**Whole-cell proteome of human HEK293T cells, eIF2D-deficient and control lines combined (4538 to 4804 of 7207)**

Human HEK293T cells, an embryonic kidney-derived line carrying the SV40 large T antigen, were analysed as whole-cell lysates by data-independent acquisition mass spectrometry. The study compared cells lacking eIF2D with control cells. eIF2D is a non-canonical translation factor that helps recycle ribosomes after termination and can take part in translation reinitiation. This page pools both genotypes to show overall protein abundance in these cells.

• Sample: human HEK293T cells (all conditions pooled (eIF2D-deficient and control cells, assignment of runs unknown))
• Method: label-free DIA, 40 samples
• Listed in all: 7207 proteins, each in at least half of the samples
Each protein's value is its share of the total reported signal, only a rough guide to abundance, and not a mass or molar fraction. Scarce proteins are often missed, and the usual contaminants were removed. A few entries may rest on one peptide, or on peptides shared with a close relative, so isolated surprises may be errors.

4538. CASC3 [O15234]; 16 ppm
4539. CDC7 [O00311]; 16 ppm
4540. USP16 [Q9Y5T5]; 16 ppm
4541. KRTCAP2 [Q8N6L1]; 16 ppm
4542. SETD7 [Q8WTS6]; 16 ppm, seen in 38 of 40
4543. SNAP47 [Q5SQN1]; 16 ppm
4544. MTMR4 [Q9NYA4]; 16 ppm
4545. MED18 [Q9BUE0]; 16 ppm
4546. KIF18B [Q86Y91]; 16 ppm
4547. ZBTB8OS [Q8IWT0]; 16 ppm
4548. SNX9 [Q9Y5X1]; 16 ppm
4549. UBE2H [P62256]; 16 ppm
4550. KIF3C/KIF3B [O14782]; 16 ppm
4551. GDAP2 [Q9NXN4]; 16 ppm
4552. SLC25A30 [Q5SVS4]; 16 ppm
4553. DHTKD1 [Q96HY7]; 16 ppm
4554. HEATR5B [Q9P2D3]; 16 ppm
4555. CHURC1 [Q8WUH1]; 16 ppm
4556. DGKE [P52429]; 16 ppm
4557. KIF16B [Q96L93]; 16 ppm
4558. MAEA [Q7L5Y9]; 16 ppm
4559. HOOK3 [Q86VS8]; 16 ppm
4560. MYCBP [Q99417]; 16 ppm
4561. APOOL [Q6UXV4]; 16 ppm
4562. DNAJC25 [Q9H1X3]; 16 ppm, seen in 39 of 40
4563. TRMT61A [Q96FX7]; 16 ppm
4564. RABGAP1L [Q5R372]; 16 ppm
4565. TMT1A [Q9H8H3]; 16 ppm
4566. DSCC1 [Q9BVC3]; 16 ppm
4567. EXOC3 [O60645]; 16 ppm
4568. GCC2 [Q8IWJ2]; 16 ppm
4569. LYSMD3 [Q7Z3D4]; 16 ppm, seen in 39 of 40
4570. SPAST [Q9UBP0]; 16 ppm
4571. RLF [Q13129]; 16 ppm
4572. CDC42BPB [Q9Y5S2]; 16 ppm
4573. CCNH [P51946]; 16 ppm
4574. KPNA1 [P52294]; 16 ppm
4575. NHERF2 [Q15599]; 16 ppm
4576. FIBP [O43427]; 16 ppm
4577. WDR81 [Q562E7]; 16 ppm
4578. PHF2 [O75151]; 16 ppm
4579. SUMO1 [P63165]; 16 ppm
4580. NSUN6 [Q8TEA1]; 16 ppm
4581. ANKRD40 [Q6AI12]; 16 ppm
4582. CBLL1 [Q75N03]; 16 ppm
4583. RPUSD3 [Q6P087]; 16 ppm
4584. FGFR2 [P21802]; 16 ppm
4585. SPIN1 [Q9Y657]; 16 ppm
4586. TBL1XR1 [Q9BZK7]; 16 ppm
4587. NT5DC3 [Q86UY8]; 16 ppm
4588. PPP4R1 [Q8TF05]; 16 ppm
4589. RELCH [Q9P260]; 16 ppm
4590. TMEM147 [Q9BVK8]; 16 ppm
4591. DMAC2 [Q9NW81]; 16 ppm
4592. DDX11L8/DDX11 [A8MPP1]; 16 ppm
4593. GGA3 [Q9NZ52]; 16 ppm
4594. FHIP2A [Q5W0V3]; 16 ppm
4595. CCDC137 [Q6PK04]; 16 ppm
4596. NR2C1 [P13056]; 16 ppm
4597. COG4 [Q9H9E3]; 16 ppm
4598. ZNF644 [Q9H582]; 16 ppm
4599. PTGR2 [Q8N8N7]; 16 ppm
4600. ACTR5 [Q9H9F9]; 16 ppm
4601. LRRC8A [Q8IWT6]; 16 ppm
4602. FAM241B [Q96D05]; 16 ppm, seen in 39 of 40
4603. PIK3R4 [Q99570]; 15 ppm
4604. ATP2C1 [P98194]; 15 ppm
4605. LGMN [Q99538]; 15 ppm
4606. VRK3 [Q8IV63]; 15 ppm
4607. HLA-C [P10321]; 15 ppm
4608. BTAF1 [O14981]; 15 ppm
4609. MYO5A [Q9Y4I1]; 15 ppm
4610. SRSF8 [Q9BRL6]; 15 ppm
4611. GPATCH2 [Q9NW75]; 15 ppm, seen in 38 of 40
4612. INTS6 [Q9UL03]; 15 ppm
4613. OSBPL3 [Q9H4L5]; 15 ppm
4614. CYP20A1 [Q6UW02]; 15 ppm
4615. NEDD4 [P46934]; 15 ppm
4616. POLR3E [Q9NVU0]; 15 ppm
4617. HTATIP2 [Q9BUP3]; 15 ppm
4618. KRT8 [P05787]; 15 ppm
4619. ELOF1 [P60002]; 15 ppm
4620. MARK4 [Q96L34]; 15 ppm
4621. EHMT1 [Q9H9B1]; 15 ppm
4622. CXXC1 [Q9P0U4]; 15 ppm
4623. SIRT3 [Q9NTG7]; 15 ppm
4624. BCL2L12 [Q9HB09]; 15 ppm
4625. PTPRA [P18433]; 15 ppm
4626. CEP41 [Q9BYV8]; 15 ppm
4627. AGO1 [Q9UL18]; 15 ppm
4628. UVRAG [Q9P2Y5]; 15 ppm, seen in 39 of 40
4629. FNTA [P49354]; 15 ppm
4630. AKT2 [P31751]; 15 ppm
4631. KIF15 [Q9NS87]; 15 ppm
4632. AMPD2 [Q01433]; 15 ppm
4633. TUT4 [Q5TAX3]; 15 ppm
4634. PLEKHG3 [A1L390]; 15 ppm
4635. MNAT1 [P51948]; 15 ppm
4636. KDELR3 [O43731]; 15 ppm, seen in 33 of 40
4637. UBXN6 [Q9BZV1]; 15 ppm, seen in 34 of 40
4638. TBC1D22B [Q9NU19]; 15 ppm
4639. CCDC93 [Q567U6]; 15 ppm
4640. SELENBP1 [Q13228]; 15 ppm
4641. EMSY [Q7Z589]; 15 ppm
4642. GPAT4 [Q86UL3]; 15 ppm
4643. SLC12A9 [Q9BXP2]; 15 ppm
4644. MLF2 [Q15773]; 15 ppm
4645. DCPS [Q96C86]; 15 ppm
4646. RETREG2 [Q8NC44]; 15 ppm
4647. HMGN1 [P05114]; 15 ppm
4648. EIPR1 [Q53HC9]; 15 ppm
4649. MED10 [Q9BTT4]; 15 ppm
4650. MED9 [Q9NWA0]; 15 ppm
4651. SENP1 [Q9P0U3]; 15 ppm
4652. CERT1 [Q9Y5P4]; 15 ppm
4653. SEC24B [O95487]; 15 ppm
4654. VARS2 [Q5ST30]; 15 ppm
4655. DLG3 [Q92796]; 15 ppm
4656. KLHL11 [Q9NVR0]; 15 ppm
4657. LRRC8C [Q8TDW0]; 15 ppm
4658. JADE1 [Q6IE81]; 15 ppm
4659. COMMD2 [Q86X83]; 15 ppm, seen in 38 of 40
4660. PTAR1 [Q7Z6K3]; 15 ppm, seen in 37 of 40
4661. CDCA3 [Q99618]; 15 ppm
4662. NDUFC2 [O95298]; 15 ppm
4663. EML1/EML2 [O00423]; 15 ppm
4664. RNF220 [Q5VTB9]; 15 ppm
4665. DOCK1 [Q14185]; 15 ppm
4666. TBCEL [Q5QJ74]; 15 ppm
4667. RALGAPA1 [Q6GYQ0]; 15 ppm
4668. FBXO3 [Q9UK99]; 15 ppm
4669. TRAPPC4 [Q9Y296]; 15 ppm
4670. UBE3A [Q05086]; 15 ppm
4671. XRCC3 [O43542]; 15 ppm
4672. ENDOD1 [O94919]; 15 ppm
4673. KIF7 [Q2M1P5]; 15 ppm
4674. MED12 [Q93074]; 15 ppm
4675. SELENOO [Q9BVL4]; 15 ppm
4676. NDC80 [O14777]; 15 ppm
4677. CACNA2D2 [Q9NY47]; 15 ppm
4678. RTKN [Q9BST9]; 15 ppm
4679. GBE1 [Q04446]; 15 ppm
4680. PLA2G4A [P47712]; 15 ppm
4681. RNPC3 [Q96LT9]; 15 ppm
4682. TMEM192 [Q8IY95]; 15 ppm
4683. TSC2 [P49815]; 15 ppm
4684. POLR3H [Q9Y535]; 15 ppm, seen in 39 of 40
4685. RPUSD2 [Q8IZ73]; 15 ppm
4686. NDUFAF1 [Q9Y375]; 15 ppm
4687. WRAP73 [Q9P2S5]; 15 ppm
4688. FLYWCH2 [Q96CP2]; 15 ppm
4689. CAMSAP1 [Q5T5Y3]; 15 ppm
4690. PALS1 [Q8N3R9]; 15 ppm
4691. SRXN1 [Q9BYN0]; 15 ppm, seen in 36 of 40
4692. CHMP6 [Q96FZ7]; 15 ppm
4693. ARL15 [Q9NXU5]; 15 ppm
4694. ZGPAT [Q8N5A5]; 15 ppm
4695. BRAP [Q7Z569]; 15 ppm
4696. FTL [P02792]; 15 ppm, seen in 38 of 40
4697. SERPINB9 [P50453]; 15 ppm
4698. CTDP1 [Q9Y5B0]; 15 ppm
4699. TXNDC9 [O14530]; 15 ppm
4700. FOXK1 [P85037]; 15 ppm
4701. PIAS2 [O75928]; 15 ppm
4702. TGFBRAP1 [Q8WUH2]; 15 ppm
4703. BCAS3 [Q9H6U6]; 15 ppm
4704. SLC26A2 [P50443]; 15 ppm
4705. ATG4C [Q96DT6]; 15 ppm
4706. HMG20B [Q9P0W2]; 15 ppm
4707. MUL1 [Q969V5]; 15 ppm
4708. C2orf49 [Q9BVC5]; 15 ppm
4709. ITPR2/ITPR1 [Q14571]; 15 ppm
4710. CDK13/CDK12 [Q14004]; 15 ppm
4711. FOXRED2 [Q8IWF2]; 15 ppm
4712. SIRT5 [Q9NXA8]; 15 ppm
4713. ELP5 [Q8TE02]; 15 ppm, seen in 39 of 40
4714. ABR [Q12979]; 15 ppm
4715. NDUFA11 [Q86Y39]; 15 ppm
4716. IQCB1 [Q15051]; 15 ppm
4717. HMMR [O75330]; 15 ppm
4718. ASB3 [Q9Y575]; 15 ppm
4719. GPCPD1 [Q9NPB8]; 15 ppm, seen in 39 of 40
4720. MTX3 [Q5HYI7]; 15 ppm
4721. ACADS [P16219]; 15 ppm
4722. ERI1 [Q8IV48]; 14 ppm
4723. WAPL [Q7Z5K2]; 14 ppm
4724. NUDT12 [Q9BQG2]; 14 ppm
4725. IFT52 [Q9Y366]; 14 ppm, seen in 29 of 40
4726. TAF8 [Q7Z7C8]; 14 ppm
4727. RAD51AP1 [Q96B01]; 14 ppm
4728. STIM1 [Q13586]; 14 ppm
4729. TRAPPC6B [Q86SZ2]; 14 ppm
4730. PPM1E [Q8WY54]; 14 ppm
4731. FOXO1 [Q12778]; 14 ppm, seen in 38 of 40
4732. CACUL1 [Q86Y37]; 14 ppm
4733. CCDC32 [Q9BV29]; 14 ppm, seen in 39 of 40
4734. FN1 [P02751]; 14 ppm, seen in 35 of 40
4735. TOM1L2 [Q6ZVM7]; 14 ppm
4736. DDAH2 [O95865]; 14 ppm
4737. LRIG2 [O94898]; 14 ppm
4738. MMS22L [Q6ZRQ5]; 14 ppm
4739. PTBP2 [Q9UKA9]; 14 ppm
4740. PUM2 [Q8TB72]; 14 ppm
4741. PURB [Q96QR8]; 14 ppm
4742. ISCU [Q9H1K1]; 14 ppm
4743. DROSHA [Q9NRR4]; 14 ppm
4744. UPF3B [Q9BZI7]; 14 ppm
4745. KDM6A [O15550]; 14 ppm
4746. AAR2 [Q9Y312]; 14 ppm
4747. ARPIN [Q7Z6K5]; 14 ppm, seen in 39 of 40
4748. UQCC4 [Q4G0I0]; 14 ppm
4749. CHML [P26374]; 14 ppm
4750. DENND4C [Q5VZ89]; 14 ppm
4751. FIGNL1 [Q6PIW4]; 14 ppm
4752. KAT6A [Q92794]; 14 ppm
4753. SMYD3 [Q9H7B4]; 14 ppm
4754. AKT3 [Q9Y243]; 14 ppm
4755. ARID4B [Q4LE39]; 14 ppm
4756. LARP6 [Q9BRS8]; 14 ppm
4757. FSTL1 [Q12841]; 14 ppm
4758. SKA1 [Q96BD8]; 14 ppm, seen in 39 of 40
4759. DONSON [Q9NYP3]; 14 ppm
4760. AP2S1 [P53680]; 14 ppm
4761. GIT1 [Q9Y2X7]; 14 ppm
4762. SIN3B [O75182]; 14 ppm
4763. BAD [Q92934]; 14 ppm
4764. PLPP6 [Q8IY26]; 14 ppm
4765. RAB3IP [Q96QF0]; 14 ppm, seen in 37 of 40
4766. CCDC106 [Q9BWC9]; 14 ppm
4767. CTSA [P10619]; 14 ppm
4768. MCM10 [Q7L590]; 14 ppm
4769. HOXB6 [P17509]; 14 ppm
4770. INO80 [Q9ULG1]; 14 ppm
4771. DIS3L2 [Q8IYB7]; 14 ppm
4772. PHLDB1 [Q86UU1]; 14 ppm, seen in 36 of 40
4773. COMMD1 [Q8N668]; 14 ppm
4774. ARFGAP3 [Q9NP61]; 14 ppm
4775. NME7 [Q9Y5B8]; 14 ppm
4776. EIF1 [P41567]; 14 ppm
4777. SHOC2 [Q9UQ13]; 14 ppm
4778. GPN1 [Q9HCN4]; 14 ppm
4779. HEATR6 [Q6AI08]; 14 ppm
4780. SVIP [Q8NHG7]; 14 ppm
4781. ATM [Q13315]; 14 ppm
4782. MTFR2 [Q6P444]; 14 ppm
4783. MAP3K7 [O43318]; 14 ppm
4784. CD59 [P13987]; 14 ppm
4785. EPS8 [Q12929]; 14 ppm
4786. TMEM230 [Q96A57]; 14 ppm
4787. IVNS1ABP [Q9Y6Y0]; 14 ppm
4788. TXNDC16 [Q9P2K2]; 14 ppm
4789. PDZD11 [Q5EBL8]; 14 ppm
4790. CNPY3 [Q9BT09]; 14 ppm
4791. PLXNB2 [O15031]; 14 ppm, seen in 39 of 40
4792. MFAP3 [P55082]; 14 ppm, seen in 39 of 40
4793. TBL1X/TBL1Y/TBL1XR1 [O60907]; 14 ppm
4794. SUN2 [Q9UH99]; 14 ppm
4795. FSD1 [Q9BTV5]; 14 ppm
4796. ATAT1 [Q5SQI0]; 14 ppm, seen in 38 of 40
4797. RNASEH1 [O60930]; 14 ppm
4798. GTSE1 [Q9NYZ3]; 14 ppm
4799. POLR2L [P62875]; 14 ppm
4800. ASXL2 [Q76L83]; 14 ppm
4801. PTPN9 [P43378]; 14 ppm
4802. CEP135 [Q66GS9]; 14 ppm
4803. GNPAT [O15228]; 14 ppm
4804. PRR14L [Q5THK1]; 14 ppm